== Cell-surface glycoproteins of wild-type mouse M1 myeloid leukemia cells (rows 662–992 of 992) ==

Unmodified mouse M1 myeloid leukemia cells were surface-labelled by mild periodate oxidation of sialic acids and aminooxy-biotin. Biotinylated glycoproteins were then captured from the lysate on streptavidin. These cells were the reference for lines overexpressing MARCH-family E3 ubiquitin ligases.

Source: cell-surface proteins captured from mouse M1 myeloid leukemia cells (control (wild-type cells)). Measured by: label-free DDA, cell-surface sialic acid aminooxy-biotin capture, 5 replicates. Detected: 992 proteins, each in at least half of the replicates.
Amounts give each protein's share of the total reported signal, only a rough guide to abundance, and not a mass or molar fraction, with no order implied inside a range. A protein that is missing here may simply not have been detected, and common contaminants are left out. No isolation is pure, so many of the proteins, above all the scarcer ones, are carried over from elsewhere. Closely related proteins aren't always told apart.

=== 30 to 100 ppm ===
Abcb4 (Phosphatidylcholine translocator ABCB4): usual location: cell membrane and apical cell membrane; Abcb7 (Iron-sulfur clusters transporter ABCB7, mitochondrial): usual location: mitochondrion; Abcd3 (ATP-binding cassette sub-family D member 3): usual location: peroxisome; Abce1 (ATP-binding cassette sub-family E member 1): usual location: cytoplasm and mitochondrion; Acp2 (Lysosomal acid phosphatase): usual location: lysosome; Acsl5 (Long-chain-fatty-acid--CoA ligase 5): usual location: mitochondrion and endoplasmic reticulum; Acvr1 (Activin receptor type-1): usual location: membrane; Adgrg5 (Adhesion G-protein coupled receptor G5): usual location: cell membrane; Ahnak (AHNAK nucleoprotein); Aifm1 (Apoptosis-inducing factor 1, mitochondrial): usual location: mitochondrion and cytoplasm; Alg9 (Alpha-1,2-mannosyltransferase ALG9): usual location: endoplasmic reticulum; Ankh (Mineralization regulator ANKH): usual location: cell membrane; Anxa1 (Annexin A1): usual location: nucleus and cytoplasm; Anxa2 (Annexin A2): usual location: secreted and extracellular space; Apmap (Adipocyte plasma membrane-associated protein): usual location: membrane; Atad1 (Outer mitochondrial transmembrane helix translocase): usual location: mitochondrion and peroxisome; Atl3 (Atlastin-3): usual location: endoplasmic reticulum; Atp11b (Phospholipid-transporting ATPase IF): usual location: recycling endosome membrane and early endosome.
Atrnl1 (Attractin-like protein 1): usual location: cell membrane; Aup1 (Lipid droplet-regulating VLDL assembly factor AUP1): usual location: endoplasmic reticulum and lipid droplet; Bak1 (Bcl-2 homologous antagonist/killer): usual location: mitochondrion; Bltp1 (Bridge-like lipid transfer protein family member 1): usual location: cell membrane and endoplasmic reticulum; Capzb (F-actin-capping protein subunit beta): usual location: cytoplasm and cytoskeleton; Casd1 (N-acetylneuraminate (7)9-O-acetyltransferase): usual location: Golgi; Cat (Catalase): usual location: peroxisome; Cbarp (Voltage-dependent calcium channel beta subunit-associated regulatory protein): usual location: cytoplasmic vesicle and secretory vesicle; Cdc37 (Hsp90 co-chaperone Cdc37): usual location: cytoplasm; Cdk11b (Cyclin-dependent kinase 11B); Cept1 (Choline/ethanolaminephosphotransferase 1): usual location: endoplasmic reticulum and nucleus; Cers5 (Ceramide synthase 5): usual location: endoplasmic reticulum; Cfp (Properdin): usual location: secreted; Chd4 (Chromodomain-helicase-DNA-binding protein 4): usual location: nucleus and cytoplasm; Cisd1 (CDGSH iron-sulfur domain-containing protein 1): usual location: mitochondrion; Ckap5 (Cytoskeleton-associated protein 5): usual location: cytoplasm and cytoskeleton; Clcn4 (H(+)/Cl(-) exchange transporter 4): usual location: early endosome membrane and late endosome membrane; Cldn12 (Claudin-12): usual location: cell junction and tight junction.
Clec5a (C-type lectin domain family 5 member A): usual location: cell membrane; Cnpy4 (Protein canopy homolog 4): usual location: secreted; Copa (Coatomer subunit alpha): usual location: cytoplasm and Golgi; Coq9 (Ubiquinone biosynthesis protein COQ9, mitochondrial): usual location: mitochondrion; Coro1a (Coronin-1A): usual location: cytoplasm and cytoskeleton; Cox15 (Heme A synthase COX15): usual location: mitochondrion; Cpsf6 (Cleavage and polyadenylation specificity factor subunit 6): usual location: nucleus and nucleoplasm; Ctsb (Cathepsin B): usual location: lysosome and melanosome; Ctsc (Dipeptidyl peptidase 1): usual location: lysosome; Cwc22 (Pre-mRNA-splicing factor CWC22 homolog): usual location: nucleus; Cwc25 (Pre-mRNA-splicing factor CWC25 homolog): usual location: nucleus; D1Pas1/Ddx3x/Ddx3y (Putative ATP-dependent RNA helicase Pl10); Dad1 (Dolichyl-diphosphooligosaccharide--protein glycosyltransferase subunit DAD1): usual location: endoplasmic reticulum; Dhcr7 (7-dehydrocholesterol reductase): usual location: endoplasmic reticulum; Dpm1 (Dolichol-phosphate mannosyltransferase subunit 1): usual location: endoplasmic reticulum; Dsp (Desmoplakin): usual location: cell junction and desmosome; Dync1li1 (Cytoplasmic dynein 1 light intermediate chain 1): usual location: cytoplasm and chromosome; Ebp (3-beta-hydroxysteroid-Delta(8),Delta(7)-isomerase): usual location: endoplasmic reticulum and nucleus.
Eci3/Eci2 (Enoyl-CoA delta isomerase 3, peroxisomal): usual location: peroxisome; Eif1/Eif1b (Eukaryotic translation initiation factor 1): usual location: cytoplasm; Eif4a3 (Eukaryotic initiation factor 4A-III): usual location: nucleus and cytoplasm; Eif4g1 (Eukaryotic translation initiation factor 4 gamma 1): usual location: cytoplasm and nucleus; Emc7 (Endoplasmic reticulum membrane protein complex subunit 7): usual location: endoplasmic reticulum; Epb41 (Protein 4.1): usual location: nucleus and cytoplasm; Eprs1 (Bifunctional glutamate/proline--tRNA ligase): usual location: cytoplasm and cytosol; Erbin (Erbin): usual location: cell junction and hemidesmosome; Esd (S-formylglutathione hydrolase): usual location: cytoplasm and cytoplasmic vesicle; Etfa (Electron transfer flavoprotein subunit alpha, mitochondrial): usual location: mitochondrion; Fam174a (Membrane protein FAM174A): usual location: membrane; Far1 (Fatty acyl-CoA reductase 1): usual location: peroxisome; Fbxo6 (F-box only protein 6): usual location: cytoplasm; Fkbp2 (Peptidyl-prolyl cis-trans isomerase FKBP2): usual location: endoplasmic reticulum; Galnt2 (Polypeptide N-acetylgalactosaminyltransferase 2): usual location: Golgi and secreted; Gfm1 (Elongation factor G, mitochondrial): usual location: mitochondrion; Glb1 (Beta-galactosidase): usual location: lysosome; Glrx5 (Glutaredoxin-related protein 5, mitochondrial): usual location: mitochondrion.
Gmps (GMP synthase [glutamine-hydrolyzing]): usual location: cytoplasm and cytosol; Gnas (Guanine nucleotide-binding protein G(s) subunit alpha isoforms short): usual location: cell membrane; Gns (N-acetylglucosamine-6-sulfatase): usual location: lysosome; Gpaa1 (GPI-anchor transamidase component GPAA1): usual location: endoplasmic reticulum; Gpd2 (Glycerol-3-phosphate dehydrogenase, mitochondrial): usual location: mitochondrion; Gpr174 (Probable G-protein coupled receptor 174): usual location: cell membrane; Grb2 (Growth factor receptor-bound protein 2): usual location: nucleus and cytoplasm; Grk6 (G protein-coupled receptor kinase 6): usual location: membrane; Gxylt1 (Glucoside xylosyltransferase 1): usual location: membrane; Gypc (Glycophorin-C): usual location: cell membrane; H13 (H13 protein); H2-M3 (Histocompatibility 2, M region locus 3); Hccs (Holocytochrome c-type synthase): usual location: mitochondrion and membrane; Heatr3 (HEAT repeat-containing protein 3); Hexa (Beta-hexosaminidase subunit alpha): usual location: lysosome; Hfe (Hereditary hemochromatosis protein homolog): usual location: cell membrane; Hmox2 (Heme oxygenase 2): usual location: microsome membrane and endoplasmic reticulum; Hnrnpa2b1 (Heterogeneous nuclear ribonucleoproteins A2/B1): usual location: nucleus and nucleoplasm.
Hnrnpa3 (Heterogeneous nuclear ribonucleoprotein A3): usual location: nucleus; Hsd17b12 (Very-long-chain 3-oxoacyl-CoA reductase): usual location: endoplasmic reticulum; Hsp90aa1 (Heat shock protein HSP 90-alpha): usual location: nucleus and cytoplasm; Hspa13 (Heat shock 70 kDa protein 13): usual location: microsome and endoplasmic reticulum; Htt (Huntingtin): usual location: cytoplasm and nucleus; Inpp5d (Phosphatidylinositol 3,4,5-trisphosphate 5-phosphatase 1): usual location: cytoplasm and cell membrane; Ipo11 (Importin-11): usual location: cytoplasm and nucleus; Ipo4 (Importin-4): usual location: cytoplasm and nucleus; Jtb (Protein JTB): usual location: membrane and mitochondrion; Khsrp (Far upstream element-binding protein 2): usual location: nucleus and cytoplasm; Klra1 (T-cell surface glycoprotein YE1/48): usual location: membrane; Lap3 (Cytosol aminopeptidase): usual location: cytoplasm; Ldlrad4 (Low-density lipoprotein receptor class A domain-containing protein 4): usual location: early endosome membrane; Letm1 (Mitochondrial proton/calcium exchanger protein): usual location: mitochondrion; Lmnb1 (Lamin-B1): usual location: nucleus; Lonp1 (Lon protease homolog, mitochondrial): usual location: mitochondrion; Lpar5 (Lysophosphatidic acid receptor 5): usual location: cell membrane; Lrig2 (Leucine-rich repeats and immunoglobulin-like domains protein 2): usual location: cell membrane and cytoplasm.
Lrrc40 (Leucine-rich repeat-containing protein 40); Lrrc57 (Leucine-rich repeat-containing protein 57): usual location: membrane; Maip1 (m-AAA protease-interacting protein 1, mitochondrial): usual location: mitochondrion; Man1b1 (Endoplasmic reticulum mannosyl-oligosaccharide 1,2-alpha-mannosidase): usual location: endoplasmic reticulum; Mars1 (Methionine--tRNA ligase, cytoplasmic): usual location: cytoplasm and cytosol; Mat2a (S-adenosylmethionine synthase isoform type-2); Matr3 (Matrin-3): usual location: nucleus; Mcm6 (DNA replication licensing factor MCM6): usual location: nucleus and chromosome; Mdn1 (Midasin); Med19 (Mediator of RNA polymerase II transcription subunit 19): usual location: nucleus; Mia3 (Transport and Golgi organization protein 1 homolog): usual location: endoplasmic reticulum; Mif (Macrophage migration inhibitory factor): usual location: secreted and cytoplasm; Mmtag2 (Multiple myeloma tumor-associated protein 2 homolog); Mpp7 (MAGUK p55 subfamily member 7): usual location: membrane and lateral cell membrane; Msh2 (DNA mismatch repair protein Msh2): usual location: nucleus and chromosome; Mtarc2 (Mitochondrial amidoxime reducing component 2): usual location: mitochondrion and peroxisome; Naa15 (N-alpha-acetyltransferase 15, NatA auxiliary subunit): usual location: cytoplasm and nucleus; Nap1l1 (Nucleosome assembly protein 1-like 1): usual location: nucleus and cytoplasm.
Nars1 (Asparagine--tRNA ligase, cytoplasmic): usual location: cytoplasm; Nceh1 (Neutral cholesterol ester hydrolase 1): usual location: cell membrane and microsome; Nckap1l (Nck-associated protein 1-like): usual location: membrane and cytoplasm; Ncln (BOS complex subunit NCLN): usual location: endoplasmic reticulum; Ndufv1 (NADH dehydrogenase [ubiquinone] flavoprotein 1, mitochondrial): usual location: mitochondrion; Nenf (Neudesin): usual location: secreted and extracellular space; Nf1 (Neurofibromin): usual location: nucleus and nucleolus; Ngdn (Neuroguidin): usual location: nucleus and nucleolus; Nkap (NF-kappa-B-activating protein): usual location: nucleus; Nkapd1 (NKAP domain containing 1); Nnt (NAD(P) transhydrogenase, mitochondrial): usual location: mitochondrion; Notch1 (Neurogenic locus notch homolog protein 1): usual location: cell membrane and late endosome membrane; Nrde2 (Nuclear exosome regulator NRDE2): usual location: nucleus and nucleolus; Nrros (Transforming growth factor beta activator LRRC33): usual location: cell membrane and endoplasmic reticulum; Ntng2 (Netrin-G2): usual location: cell membrane; Nucb2 (Nucleobindin-2): usual location: cytoplasm and perikaryon; Nup155 (Nuclear pore complex protein Nup155): usual location: nucleus and nuclear pore complex; Nup205 (Nucleoporin 205).
Nup93 (Nuclear pore complex protein Nup93): usual location: nucleus and nuclear pore complex; Ogfod3 (2-oxoglutarate and iron-dependent oxygenase domain-containing protein 3): usual location: membrane; Opa1 (Dynamin-like GTPase OPA1, mitochondrial): usual location: mitochondrion; Oxa1l (Mitochondrial inner membrane protein OXA1L): usual location: mitochondrion; Oxct1 (Succinyl-CoA:3-ketoacid coenzyme A transferase 1, mitochondrial): usual location: mitochondrion; P2ry1 (P2Y purinoceptor 1): usual location: cell membrane; Pcdhb5 (Protocadherin beta 5); Pck2 (Phosphoenolpyruvate carboxykinase [GTP], mitochondrial); Pds5a (Sister chromatid cohesion protein PDS5 homolog A): usual location: nucleus; Pfas (Phosphoribosylformylglycinamidine synthase): usual location: cytoplasm; Pgrmc2 (Membrane-associated progesterone receptor component 2): usual location: membrane and nucleus; Pigb (GPI alpha-1,2-mannosyltransferase 3): usual location: endoplasmic reticulum; Pigo (GPI ethanolamine phosphate transferase 3, catalytic subunit): usual location: endoplasmic reticulum; Pld4 (5'-3' exonuclease PLD4): usual location: endoplasmic reticulum and Golgi; Polr1f (DNA-directed RNA polymerase I subunit RPA43): usual location: nucleus and nucleolus; Ppm1l (Protein phosphatase 1L): usual location: membrane; Ppp1cb/Ppp1cc/Ppp1ca (Serine/threonine-protein phosphatase PP1-beta catalytic subunit): usual location: cytoplasm and nucleus; Ppp2r5d (Serine/threonine-protein phosphatase 2A 56 kDa regulatory subunit).
Ptbp1 (Polypyrimidine tract-binding protein 1): usual location: nucleus; Ptpn1 (Tyrosine-protein phosphatase non-receptor type 1): usual location: endoplasmic reticulum; Ptprs (Receptor-type tyrosine-protein phosphatase S): usual location: cell membrane and cell projection; Rab10 (Ras-related protein Rab-10): usual location: cytoplasmic vesicle membrane and Golgi; Rab7a (Ras-related protein Rab-7a): usual location: cytoplasmic vesicle and phagosome membrane; Ranbp1 (Ran-specific GTPase-activating protein); Rangap1 (Ran GTPase-activating protein 1): usual location: cytoplasm and nucleus; Rap1gds1 (Rap1 GTPase-GDP dissociation stimulator 1): usual location: cytoplasm and cytosol; Rbbp6 (E3 ubiquitin-protein ligase RBBP6): usual location: nucleus and nucleolus; Rbm25 (RNA-binding protein 25): usual location: nucleus and cytoplasm; Rcc2 (Protein RCC2): usual location: nucleus and nucleolus; Relt (Tumor necrosis factor receptor superfamily member 19L): usual location: cell membrane and cytoplasm; rp9 (Retinitis pigmentosa 9 protein homolog): usual location: nucleus; Rpl38 (Large ribosomal subunit protein eL38): usual location: cytoplasm; Rplp1 (Large ribosomal subunit protein P1); Rps5 (Small ribosomal subunit protein uS7): usual location: cytoplasm and nucleus; Rps9 (Small ribosomal subunit protein uS4): usual location: cytoplasm and nucleus; Rsrc2 (Arginine/serine-rich coiled-coil protein 2).
Saal1 (Protein SAAL1): usual location: nucleus; Scpep1 (Retinoid-inducible serine carboxypeptidase): usual location: secreted; Sec63 (Translocation protein SEC63 homolog): usual location: endoplasmic reticulum; Serbp1 (SERPINE1 mRNA-binding protein 1): usual location: cytoplasm and nucleus; Slc25a10 (Mitochondrial dicarboxylate carrier): usual location: mitochondrion; Slc25a20 (Mitochondrial carnitine/acylcarnitine carrier protein): usual location: mitochondrion; Slc33a1 (Acetyl-coenzyme A transporter 1): usual location: endoplasmic reticulum; Slc9a8 (Sodium/hydrogen exchanger 8): usual location: Golgi and endosome; Smpd4 (Sphingomyelin phosphodiesterase 4): usual location: endoplasmic reticulum and Golgi; Snd1 (Staphylococcal nuclease domain-containing protein 1): usual location: cytoplasm and nucleus; Son (Protein SON): usual location: nucleus; Spcs2 (Signal peptidase complex subunit 2): usual location: endoplasmic reticulum; Spred1 (Sprouty-related, EVH1 domain-containing protein 1): usual location: cell membrane and membrane; Srsf3 (Serine/arginine-rich splicing factor 3): usual location: nucleus and cytoplasm; St6gal1 (Beta-galactoside alpha-2,6-sialyltransferase 1): usual location: Golgi and secreted; Stat3 (Signal transducer and activator of transcription 3): usual location: cytoplasm and nucleus; Stim1 (Stromal interaction molecule 1): usual location: cell membrane and endoplasmic reticulum; Sting1 (Stimulator of interferon genes protein): usual location: endoplasmic reticulum and cytoplasm.
Stx7 (Syntaxin-7): usual location: early endosome membrane; Sucla2 (Succinate--CoA ligase [ADP-forming] subunit beta, mitochondrial): usual location: mitochondrion; Suclg2 (Succinate--CoA ligase [GDP-forming] subunit beta, mitochondrial): usual location: mitochondrion; Syp (Synaptophysin): usual location: cytoplasmic vesicle and secretory vesicle; Taf2 (Transcription initiation factor TFIID subunit 2): usual location: nucleus; Tagln2 (Transgelin-2); Taok3 (Serine/threonine-protein kinase TAO3): usual location: cytoplasm and cell membrane; Tapbp (Tapasin): usual location: endoplasmic reticulum; Tardbp (TAR DNA-binding protein 43): usual location: nucleus and cytoplasm; Tbc1d10a (TBC1 domain family member 10A): usual location: cell projection and microvillus; Tbrg4 (FAST kinase domain-containing protein 4): usual location: mitochondrion; Tcirg1 (V-type proton ATPase subunit a); Tgfb1 (Transforming growth factor beta-1 proprotein): usual location: secreted and extracellular space; Them6 (Protein THEM6): usual location: secreted; Timm50 (Mitochondrial import inner membrane translocase subunit TIM50): usual location: mitochondrion; Tm9sf1 (Transmembrane 9 superfamily member 1): usual location: lysosome and cytoplasmic vesicle; Tmed10 (Transmembrane emp24 domain-containing protein 10): usual location: endoplasmic reticulum and Golgi; Tmem104 (Transmembrane protein 104): usual location: membrane.
Tmem106c (Transmembrane protein 106C): usual location: endoplasmic reticulum and membrane; Tmem131 (Transmembrane protein 131): usual location: membrane; Tmem165 (Putative divalent cation/proton antiporter TMEM165): usual location: Golgi; Tmem214 (Transmembrane protein 214): usual location: endoplasmic reticulum; Tmem219 (Insulin-like growth factor-binding protein 3 receptor): usual location: cell membrane; Tmem245 (Transmembrane protein 245): usual location: membrane; Tmem33 (Transmembrane protein 33): usual location: endoplasmic reticulum and melanosome; Tmem59 (Transmembrane protein 59): usual location: late endosome membrane and lysosome; Tmem62 (Transmembrane protein 62): usual location: membrane; Tmem63b (Mechanosensitive cation channel TMEM63B): usual location: cell membrane and endoplasmic reticulum; Tmem67 (Meckelin): usual location: cell membrane and endoplasmic reticulum; Tmem9b (Transmembrane protein 9B): usual location: lysosome and early endosome membrane; Tmt1a (AAM-B protein); Tnpo2 (Transportin-2): usual location: cytoplasm and nucleus; Tram1 (Translocating chain-associated membrane protein 1): usual location: endoplasmic reticulum; Tspan33 (Tetraspanin-33): usual location: cell membrane and cell junction; Txnip (Thioredoxin-interacting protein): usual location: cytoplasm; Umps (Uridine 5'-monophosphate synthase).
Uqcrfs1 (Cytochrome b-c1 complex subunit Rieske, mitochondrial): usual location: mitochondrion; Usp14 (Ubiquitin carboxyl-terminal hydrolase 14): usual location: cytoplasm and cell membrane; Usp5 (Ubiquitin carboxyl-terminal hydrolase 5): usual location: cytoplasm and stress granule; Usp9x (Ubiquitin carboxyl-terminal hydrolase 9X): usual location: cytoplasm and cytosol; Vamp7 (Vesicle-associated membrane protein 7): usual location: cytoplasmic vesicle and secretory vesicle membrane; Vapa (Vesicle-associated membrane protein-associated protein A): usual location: endoplasmic reticulum and cell membrane; Vwa5a (von Willebrand factor A domain-containing protein 5A); Xxylt1 (Xyloside xylosyltransferase 1): usual location: endoplasmic reticulum; Yipf3 (Protein YIPF3): usual location: cell membrane and Golgi; Zc3h4 (Zinc finger CCCH domain-containing protein 4): usual location: chromosome; Zc3hav1 (Zinc finger CCCH-type antiviral protein 1): usual location: cytoplasm and nucleus; Zcchc17 (Zinc finger CCHC domain-containing protein 17): usual location: nucleus and nucleolus.

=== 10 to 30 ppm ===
Abcb6 (ATP-binding cassette sub-family B member 6): usual location: cell membrane and mitochondrion; Abhd12 (Lysophosphatidylserine lipase ABHD12): usual location: endoplasmic reticulum and mitochondrion; Acaa2 (3-ketoacyl-CoA thiolase, mitochondrial): usual location: mitochondrion; Acad9 (Complex I assembly factor ACAD9, mitochondrial): usual location: mitochondrion; Ahcyl2/Ahcyl1 (Putative adenosylhomocysteinase 3): usual location: cytoplasm and microsome; Alg3 (Dol-P-Man:Man(5)GlcNAc(2)-PP-Dol alpha-1,3-mannosyltransferase): usual location: endoplasmic reticulum; Alg5 (Dolichyl-phosphate beta-glucosyltransferase): usual location: endoplasmic reticulum; Amigo1 (Amphoterin-induced protein 1): usual location: cell membrane and perikaryon; Aplp2 (Amyloid beta precursor like protein 2): usual location: cell membrane and nucleus; App (Amyloid-beta precursor protein): usual location: cell membrane and membrane; Arfgef1 (Brefeldin A-inhibited guanine nucleotide-exchange protein 1): usual location: cytoplasm and perinuclear region; Arl6ip4 (ADP-ribosylation factor-like protein 6-interacting protein 4): usual location: nucleus and nucleolus; Atp2a3 (Sarcoplasmic/endoplasmic reticulum calcium ATPase 3): usual location: endoplasmic reticulum and sarcoplasmic reticulum membrane; Cacybp (Calcyclin-binding protein): usual location: nucleus and cytoplasm; Cbl (E3 ubiquitin-protein ligase CBL): usual location: cytoplasm and cell membrane; Cct2 (T-complex protein 1 subunit beta): usual location: cytoplasm; Cdc42 (Cell division control protein 42 homolog): usual location: cell membrane and midbody; Copg2 (Coatomer subunit gamma-2): usual location: cytoplasm and cytosol.
Coq5 (2-methoxy-6-polyprenyl-1,4-benzoquinol methylase, mitochondrial): usual location: mitochondrion; Cox6c (Cytochrome c oxidase subunit 6C): usual location: mitochondrion; Csnk1g3/Csnk1g2/Csnk1g1 (Casein kinase I isoform gamma-3): usual location: cytoplasm; Ctsz (Cathepsin Z): usual location: lysosome; Cyb5r3 (NADH-cytochrome b5 reductase 3): usual location: endoplasmic reticulum and mitochondrion; Cyfip2 (Cytoplasmic FMR1-interacting protein 2): usual location: cytoplasm and nucleus; Cyp20a1 (Cytochrome P450 20A1): usual location: membrane; Ddx39b/Ddx39a (Spliceosome RNA helicase Ddx39b): usual location: nucleus and cytoplasm; Dock8 (Dedicator of cytokinesis protein 8): usual location: cytoplasm and cell membrane; Eif2s2 (Eukaryotic translation initiation factor 2 subunit 2): usual location: cytoplasm and cytosol; Eif4g2 (Eukaryotic translation initiation factor 4 gamma 2); Elavl1 (ELAV-like protein 1): usual location: cytoplasm and nucleus; Etfb (Electron transfer flavoprotein subunit beta): usual location: mitochondrion; Fam20b (Glycosaminoglycan xylosylkinase): usual location: Golgi; Fbxl20 (F-box/LRR-repeat protein 20): usual location: cytoplasm; Fkrp (Ribitol 5-phosphate transferase FKRP): usual location: Golgi and secreted; Flnb (Filamin-B): usual location: cytoplasm and cell cortex; Gk (Glycerol kinase): usual location: mitochondrion and nucleus.
Gls (Glutaminase kidney isoform, mitochondrial): usual location: mitochondrion and cytoplasm; Gnpat (Dihydroxyacetone phosphate acyltransferase): usual location: peroxisome; Gpatch4 (G patch domain-containing protein 4); Gpr107 (Protein GPR107): usual location: cell membrane and Golgi; Grpel1 (GrpE protein homolog 1, mitochondrial): usual location: mitochondrion; Hmgcl (Hydroxymethylglutaryl-CoA lyase, mitochondrial): usual location: mitochondrion and peroxisome; Hnrnpf (Heterogeneous nuclear ribonucleoprotein F): usual location: nucleus and nucleoplasm; Hsph1 (Heat shock protein 105 kDa): usual location: cytoplasm and nucleus; Idh3g (Isocitrate dehydrogenase [NAD] subunit gamma 1, mitochondrial): usual location: mitochondrion; Il27ra (Interleukin-27 receptor subunit alpha): usual location: membrane; Itm2b (Integral membrane protein 2B): usual location: Golgi and cell membrane; Kyat3 (Kynurenine--oxoglutarate transaminase 3); Mppe1 (Metallophosphoesterase 1): usual location: endoplasmic reticulum; Msh6 (DNA mismatch repair protein Msh6): usual location: nucleus and chromosome; Msmo1 (Methylsterol monooxygenase 1): usual location: endoplasmic reticulum; Mtdh (Protein LYRIC): usual location: endoplasmic reticulum and nucleus; Naga (Alpha-N-acetylgalactosaminidase): usual location: lysosome; Ndst1 (Bifunctional heparan sulfate N-deacetylase/N-sulfotransferase 1): usual location: Golgi.
Nono (Non-POU domain-containing octamer-binding protein): usual location: nucleus and nucleolus; Numb (Protein numb homolog): usual location: cell membrane and endosome membrane; Pbxip1 (Pre-B-cell leukemia transcription factor-interacting protein 1): usual location: cytoplasm and cytoskeleton; Pdha1 (Pyruvate dehydrogenase E1 component subunit alpha, somatic form, mitochondrial): usual location: mitochondrion; Pds5b (Sister chromatid cohesion protein PDS5 homolog B): usual location: nucleus; Pomt1 (Protein O-mannosyl-transferase 1): usual location: endoplasmic reticulum; Por (NADPH--cytochrome P450 reductase): usual location: endoplasmic reticulum; Prdx6 (Peroxiredoxin-6): usual location: cytoplasm and lysosome; Pycr2 (Pyrroline-5-carboxylate reductase 2): usual location: cytoplasm and mitochondrion; Sdad1 (Protein SDA1 homolog): usual location: nucleus and nucleolus; Slc17a5 (Sialin): usual location: basolateral cell membrane and cytoplasmic vesicle; Slc38a9 (Neutral amino acid transporter 9): usual location: lysosome and late endosome membrane; Srrt (Serrate RNA effector molecule homolog): usual location: nucleus and nucleoplasm; Ssbp1 (Single-stranded DNA-binding protein, mitochondrial): usual location: mitochondrion; St13 (Hsc70-interacting protein): usual location: cytoplasm; Thoc2 (THO complex subunit 2): usual location: nucleus and cytoplasm; Tlr6 (Toll-like receptor 6): usual location: cell membrane and cytoplasmic vesicle; Tmco1 (Calcium load-activated calcium channel): usual location: endoplasmic reticulum and Golgi.
Tnfrsf18 (Tumor necrosis factor receptor superfamily member 18): usual location: cell membrane and secreted; Top1 (DNA topoisomerase 1): usual location: nucleus and nucleolus; Ubtf (Nucleolar transcription factor 1): usual location: nucleus and nucleolus; Uck2 (Uridine-cytidine kinase 2); Usp24 (Ubiquitin carboxyl-terminal hydrolase 24); Vamp8 (Vesicle-associated membrane protein 8): usual location: lysosome and late endosome membrane; Vav1 (Proto-oncogene vav); Zdhhc20 (Palmitoyltransferase ZDHHC20): usual location: Golgi and cell membrane; Zdhhc5 (Palmitoyltransferase ZDHHC5): usual location: cell membrane.

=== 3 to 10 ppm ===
Ctsa (Lysosomal protective protein): usual location: lysosome; Ddx42 (ATP-dependent RNA helicase DDX42): usual location: cytoplasm and nucleus; Eif4b (Eukaryotic translation initiation factor 4B); Extl2 (Exostosin-like 2): usual location: endoplasmic reticulum.